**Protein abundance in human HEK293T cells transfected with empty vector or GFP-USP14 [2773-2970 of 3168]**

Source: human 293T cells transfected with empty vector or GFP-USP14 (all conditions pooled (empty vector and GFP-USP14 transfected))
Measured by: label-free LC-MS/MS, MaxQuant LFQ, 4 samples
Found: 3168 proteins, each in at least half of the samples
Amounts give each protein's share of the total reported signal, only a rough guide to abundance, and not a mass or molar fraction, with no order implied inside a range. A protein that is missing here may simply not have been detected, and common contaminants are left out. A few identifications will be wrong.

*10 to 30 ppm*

| gene | protein id | protein name |
| --- | --- | --- |
| ABCF3 | Q9NUQ8 | ATP-binding cassette sub-family F member 3 |
| ABRAXAS2 | Q15018 | BRISC complex subunit Abraxas 2 |
| ADPRS | Q9NX46 | ADP-ribosylhydrolase ARH3 |
| ALDH1A2 | O94788 | Retinal dehydrogenase 2 |
| ALKBH5 | Q6P6C2 | RNA demethylase ALKBH5 |
| ANAPC5 | Q9UJX4 | Anaphase-promoting complex subunit 5 |
| ANTXR1 | Q9H6X2 | Anthrax toxin receptor 1 |
| APOO | Q9BUR5 | MICOS complex subunit MIC26 |
| ARHGAP17 | Q68EM7 | Rho GTPase-activating protein 17 |
| ARIH2 | O95376 | E3 ubiquitin-protein ligase ARIH2 |
| ASAH1 | Q13510 | Acid ceramidase |
| ATP6V1F | Q16864 | V-type proton ATPase subunit F |
| ATRX | P46100 | Transcriptional regulator ATRX |
| AUP1 | Q9Y679 | Lipid droplet-regulating VLDL assembly factor AUP1 |
| BLMH | Q13867 | Bleomycin hydrolase |
| C1orf122 | Q6ZSJ8 | Uncharacterized protein C1orf122 |
| CCDC12 | Q8WUD4 | Coiled-coil domain-containing protein 12 |
| CD46 | P15529 | Membrane cofactor protein |
| CDC16 | Q13042 | Cell division cycle protein 16 homolog |
| CDK12 | Q9NYV4 | Cyclin-dependent kinase 12 |
| CHD1L | Q86WJ1 | Chromodomain-helicase-DNA-binding protein 1-like |
| CIAO1 | O76071 | Probable cytosolic iron-sulfur protein assembly protein CIAO1 |
| CISD1 | Q9NZ45 | CDGSH iron-sulfur domain-containing protein 1 |
| CLIP1 | P30622 | CAP-Gly domain-containing linker protein 1 |
| CNPY4 | Q8N129 | Protein canopy homolog 4 |
| COG3 | Q96JB2 | Conserved oligomeric Golgi complex subunit 3 |
| CPT2 | P23786 | Carnitine O-palmitoyltransferase 2, mitochondrial |
| CWC22 | Q9HCG8 | Pre-mRNA-splicing factor CWC22 homolog |
| DAXX | Q9UER7 | Death domain-associated protein 6 |
| DCK | P27707 | Deoxycytidine kinase |
| DCUN1D1 | Q96GG9 | DCN1-like protein 1 |
| DDI2 | Q5TDH0 | Protein DDI1 homolog 2 |
| DDX10 | Q13206 | Probable ATP-dependent RNA helicase DDX10 |
| DDX24 | Q9GZR7 | ATP-dependent RNA helicase DDX24 |
| DDX31 | Q9H8H2 | ATP-dependent DNA helicase DDX31 |
| DDX55 | Q8NHQ9 | ATP-dependent RNA helicase DDX55 |
| DERA | Q9Y315 | Deoxyribose-phosphate aldolase |
| DHRS7B | Q6IAN0 | Dehydrogenase/reductase SDR family member 7B |
| DHX40 | Q8IX18 | Probable ATP-dependent RNA helicase DHX40 |
| DHX8 | Q14562 | ATP-dependent RNA helicase DHX8 |
| DNAJC3 | Q13217 | DnaJ homolog subfamily C member 3 |
| DPH5 | Q9H2P9 | Diphthine methyl ester synthase |
| DVL2 | O14641 | Segment polarity protein dishevelled homolog DVL-2 |
| EHMT2 | Q96KQ7 | Histone-lysine N-methyltransferase EHMT2 |
| EIF2D | P41214 | Eukaryotic translation initiation factor 2D |
| ERAL1 | O75616 | GTPase Era, mitochondrial |
| FAM169A | Q9Y6X4 | Soluble lamin-associated protein of 75 kDa |
| FDFT1 | P37268 | Squalene synthase |
| FIS1 | Q9Y3D6 | Mitochondrial fission 1 protein |
| FYN | P06241 | Tyrosine-protein kinase Fyn |
| HMG20A | Q9NP66 | High mobility group protein 20A |
| HOOK1 | Q9UJC3 | Protein Hook homolog 1 |
| HPCAL1/HPCA/NCALD | P37235 | Hippocalcin-like protein 1 |
| HTRA2 | O43464 | Serine protease HTRA2, mitochondrial |
| IFRD1 | O00458 | Interferon-related developmental regulator 1 |
| IL6ST | P40189 | Interleukin-6 receptor subunit beta |
| IRAK1 | P51617 | Interleukin-1 receptor-associated kinase 1 |
| ISCU | Q9H1K1 | Iron-sulfur cluster assembly enzyme ISCU |
| JUN | P05412 | Transcription factor Jun |
| KGD4 | P82909 | Alpha-ketoglutarate dehydrogenase component 4 |
| LDLR | P01130 | Low-density lipoprotein receptor |
| LEMD2 | Q8NC56 | LEM domain-containing protein 2 |
| LGMN | Q99538 | Legumain |
| LRRFIP2 | Q9Y608 | Leucine-rich repeat flightless-interacting protein 2 |
| LZIC | Q8WZA0 | Protein LZIC |
| MARK2 | Q7KZI7 | Serine/threonine-protein kinase MARK2 |
| METTL1 | Q9UBP6 | tRNA (guanine-N(7)-)-methyltransferase |
| MORF4L1 | Q9UBU8 | Mortality factor 4-like protein 1 |
| MORF4L2 | Q15014 | Mortality factor 4-like protein 2 |
| MOXD1 | Q6UVY6 | DBH-like monooxygenase protein 1 |
| MRFAP1 | Q9Y605 | MORF4 family-associated protein 1 |
| MRM3 | Q9HC36 | rRNA methyltransferase 3, mitochondrial |
| MRPL43 | Q8N983 | Large ribosomal subunit protein mL43 |
| MSI1 | O43347 | RNA-binding protein Musashi homolog 1 |
| MYL6B | P14649 | Myosin light chain 6B |
| NAA20 | P61599 | N-alpha-acetyltransferase 20 |
| NCBP3 | Q53F19 | Nuclear cap-binding protein subunit 3 |
| NDUFAF7 | Q7L592 | Protein arginine methyltransferase NDUFAF7, mitochondrial |
| NEK7 | Q8TDX7 | Serine/threonine-protein kinase Nek7 |
| NELFCD | Q8IXH7 | Negative elongation factor C/D |
| NEO1 | Q92859 | Neogenin |
| NUDT16L1 | Q9BRJ7 | Tudor-interacting repair regulator protein |
| NUDT2 | P50583 | Bis(5'-nucleosyl)-tetraphosphatase [asymmetrical] |
| NUP88 | Q99567 | Nuclear pore complex protein Nup88 |
| ODR4 | Q5SWX8 | Protein odr-4 homolog |
| PARN | O95453 | Poly(A)-specific ribonuclease PARN |
| PARP2 | Q9UGN5 | Poly [ADP-ribose] polymerase 2 |
| PBK | Q96KB5 | Lymphokine-activated killer T-cell-originated protein kinase |
| PDK3 | Q15120 | [Pyruvate dehydrogenase (acetyl-transferring)] kinase isozyme 3, mitochondrial |
| PDLIM3 | Q53GG5 | PDZ and LIM domain protein 3 |
| PDPK2P/PDPK1 | Q6A1A2 | Putative 3-phosphoinositide-dependent protein kinase 2 |
| PITHD1 | Q9GZP4 | PITH domain-containing protein 1 |
| PLXNA1 | Q9UIW2 | Plexin-A1 |
| POLE4 | Q9NR33 | DNA polymerase epsilon subunit 4 |
| POLR2I | P36954 | DNA-directed RNA polymerase II subunit RPB9 |
| POLR3C | Q9BUI4 | DNA-directed RNA polymerase III subunit RPC3 |
| POU2F1/POU2F3/POU2F2 | P14859 | POU domain, class 2, transcription factor 1 |
| PPCS | Q9HAB8 | Phosphopantothenate--cysteine ligase |
| PRAF2 | O60831 | PRA1 family protein 2 |
| PRCC | Q92733 | Proline-rich protein PRCC |
| PRNP | P04156 | Major prion protein |
| PSME4 | Q14997 | Proteasome activator complex subunit 4 |
| PTBP3 | O95758 | Polypyrimidine tract-binding protein 3 |
| QTRT1 | Q9BXR0 | Queuine tRNA-ribosyltransferase catalytic subunit 1 |
| RAD23A | P54725 | UV excision repair protein RAD23 homolog A |
| RBBP9 | O75884 | Serine hydrolase RBBP9 |
| RDH14 | Q9HBH5 | Retinol dehydrogenase 14 |
| RGS10 | O43665 | Regulator of G-protein signaling 10 |
| RIMOC1 | A6NDU8 | RAB7A-interacting MON1-CCZ1 complex subunit 1 |
| RMDN3 | Q96TC7 | Regulator of microtubule dynamics protein 3 |
| RNF149 | Q8NC42 | E3 ubiquitin-protein ligase RNF149 |
| ROBO1 | Q9Y6N7 | Roundabout homolog 1 |
| RP2 | O75695 | Protein XRP2 |
| RPRD2 | Q5VT52 | Regulation of nuclear pre-mRNA domain-containing protein 2 |
| RTF1 | Q92541 | RNA polymerase-associated protein RTF1 homolog |
| SERINC1 | Q9NRX5 | Serine incorporator 1 |
| SKIC2 | Q15477 | Superkiller complex protein 2 |
| SMAD2/SMAD3 | Q15796 | Mothers against decapentaplegic homolog 2 |
| SMAP1 | Q8IYB5 | Stromal membrane-associated protein 1 |
| SMARCA1 | P28370 | SWI/SNF-related matrix-associated actin-dependent regulator of chromatin subfamily A member 1 |
| SPRYD7 | Q5W111 | SPRY domain-containing protein 7 |
| STARD9 | Q9P2P6 | StAR-related lipid transfer protein 9 |
| TACC3 | Q9Y6A5 | Transforming acidic coiled-coil-containing protein 3 |
| TBC1D10B | Q4KMP7 | TBC1 domain family member 10B |
| TJP2 | Q9UDY2 | Tight junction protein 2 |
| TMEM65 | Q6PI78 | Transmembrane protein 65 |
| TMEM87A | Q8NBN3 | Transmembrane protein 87A |
| TRMT2A | Q8IZ69 | tRNA (uracil-5-)-methyltransferase homolog A |
| TRUB1 | Q8WWH5 | Pseudouridylate synthase TRUB1 |
| TSC22D3 | Q99576 | TSC22 domain family protein 3 |
| TTN | Q8WZ42 | Titin |
| UBE2E2/UBE2E3 | Q96LR5 | Ubiquitin-conjugating enzyme E2 E2 |
| UBE2G1 | P62253 | Ubiquitin-conjugating enzyme E2 G1 |
| UBE2H | P62256 | Ubiquitin-conjugating enzyme E2 H |
| UQCC2 | Q9BRT2 | Ubiquinol-cytochrome c reductase complex assembly factor 2 |
| UTP11 | Q9Y3A2 | Probable U3 small nucleolar RNA-associated protein 11 |
| VAC14 | Q08AM6 | Protein VAC14 homolog |
| VPS35L | Q7Z3J2 | VPS35 endosomal protein-sorting factor-like |
| WLS | Q5T9L3 | Protein wntless homolog |
| YEATS4 | O95619 | YEATS domain-containing protein 4 |
| ZC3H4 | Q9UPT8 | Zinc finger CCCH domain-containing protein 4 |
| ZNF503 | Q96F45 | Zinc finger protein 503 |
| ZNF622 | Q969S3 | Cytoplasmic 60S subunit biogenesis factor ZNF622 |
| ZWILCH | Q9H900 | Protein zwilch homolog |

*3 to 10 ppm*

| gene | accession | protein |
| --- | --- | --- |
| ACSL4 | O60488 | Long-chain-fatty-acid--CoA ligase 4 |
| ADGRL2 | O95490 | Adhesion G protein-coupled receptor L2 |
| ARHGEF1 | Q92888 | Rho guanine nucleotide exchange factor 1 |
| BPTF | Q12830 | Nucleosome-remodeling factor subunit BPTF |
| CCDC25 | Q86WR0 | Coiled-coil domain-containing protein 25 |
| CDIPT | O14735 | CDP-diacylglycerol--inositol 3-phosphatidyltransferase |
| CFDP1 | Q9UEE9 | Craniofacial development protein 1 |
| CHCHD5 | Q9BSY4 | Coiled-coil-helix-coiled-coil-helix domain-containing protein 5 |
| COMMD9 | Q9P000 | COMM domain-containing protein 9 |
| CWC27 | Q6UX04 | Spliceosome-associated protein CWC27 homolog |
| DCTN3 | O75935 | Dynactin subunit 3 |
| DNASE2 | O00115 | Deoxyribonuclease-2-alpha |
| ECE1 | P42892 | Endothelin-converting enzyme 1 |
| EFHD2 | Q96C19 | EF-hand domain-containing protein D2 |
| EXOC5 | O00471 | Exocyst complex component 5 |
| FAR1 | Q8WVX9 | Fatty acyl-CoA reductase 1 |
| FLAD1 | Q8NFF5 | FAD synthase |
| GOLGA7 | Q7Z5G4 | Golgin subfamily A member 7 |
| INTS1 | Q8N201 | Integrator complex subunit 1 |
| KNOP1 | Q1ED39 | Lysine-rich nucleolar protein 1 |
| LTN1 | O94822 | E3 ubiquitin-protein ligase listerin |
| LYPLAL1 | Q5VWZ2 | Lysophospholipase-like protein 1 |
| MAEA | Q7L5Y9 | E3 ubiquitin-protein transferase MAEA |
| MED20 | Q9H944 | Mediator of RNA polymerase II transcription subunit 20 |
| MRPL41 | Q8IXM3 | Large ribosomal subunit protein mL41 |
| MRPS12 | O15235 | Small ribosomal subunit protein uS12m |
| MRPS33 | Q9Y291 | Small ribosomal subunit protein mS33 |
| NADK2 | Q4G0N4 | NAD kinase 2, mitochondrial |
| NDC1 | Q9BTX1 | Nucleoporin NDC1 |
| NELFA | Q9H3P2 | Negative elongation factor A |
| PAK1 | Q13153 | Serine/threonine-protein kinase PAK 1 |
| PDP1 | Q9P0J1 | [Pyruvate dehydrogenase [acetyl-transferring]]-phosphatase 1, mitochondrial |
| PIGT | Q969N2 | GPI-anchor transamidase component PIGT |
| POLA1 | P09884 | DNA polymerase alpha catalytic subunit |
| POLR2J/POLR2J3/POLR2J2 | P52435 | DNA-directed RNA polymerase II subunit RPB11-a |
| PPIG | Q13427 | Peptidyl-prolyl cis-trans isomerase G |
| PSME3IP1 | Q9GZU8 | PSME3-interacting protein |
| REPS1 | Q96D71 | RalBP1-associated Eps domain-containing protein 1 |
| RNASEH2A | O75792 | Ribonuclease H2 subunit A |
| RPF1 | Q9H9Y2 | Ribosome production factor 1 |
| SEPTIN6 | Q14141 | Septin-6 |
| SMPDL3B | Q92485 | Acid sphingomyelinase-like phosphodiesterase 3b |
| SNRNP27 | Q8WVK2 | U4/U6.U5 small nuclear ribonucleoprotein 27 kDa protein |
| SPC24 | Q8NBT2 | Kinetochore protein Spc24 |
| SSBP1 | Q04837 | Single-stranded DNA-binding protein, mitochondrial |
| THEM6 | Q8WUY1 | Protein THEM6 |
| TIMMDC1 | Q9NPL8 | Complex I assembly factor TIMMDC1, mitochondrial |
| TMA16 | Q96EY4 | Translation machinery-associated protein 16 |
| TMEM30A | Q9NV96 | Cell cycle control protein 50A |
| TP53RK | Q96S44 | EKC/KEOPS complex subunit TP53RK |
| UQCC6 | Q69YU5 | Ubiquinol-cytochrome c reductase complex assembly factor 6 |
| URB2 | Q14146 | Unhealthy ribosome biogenesis protein 2 homolog |
| VPS33A | Q96AX1 | Vacuolar protein sorting-associated protein 33A |
| ZNF787 | Q6DD87 | Zinc finger protein 787 |